# Uracil-DNA glycosylase (ung) in Pseudomonas aeruginosa [Q9I5H9]

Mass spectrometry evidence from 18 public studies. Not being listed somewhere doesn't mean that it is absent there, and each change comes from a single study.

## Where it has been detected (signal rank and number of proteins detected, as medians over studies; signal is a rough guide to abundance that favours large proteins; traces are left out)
  cultured cells; no. 970 of 2800 (16 studies, middle half 780 to 1200)
  cultured cells (Pseudomonas aeruginosa with Pseudomonas phage phiKZ); no. 1200 of 3300 (1 study)
  cultured cells (Pseudomonas aeruginosa with Pseudomonas phage WCHPA-P1); no. 1400 of 3400 (1 study)
  intracellular in epithelial cells (Pseudomonas aeruginosa with Homo sapiens); no. 1900 of 4200 (1 study)

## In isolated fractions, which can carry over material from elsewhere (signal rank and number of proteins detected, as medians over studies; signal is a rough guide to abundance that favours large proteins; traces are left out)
  cultured cells, extracellular vesicles; no. 330 of 1200 (1 study)

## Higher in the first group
  nutrient-replete growth vs 48 h nitrogen starvation, in Pseudomonas aeruginosa UCBPP-PA14 cells in MOPS minimal medium: 1.8x (n=4)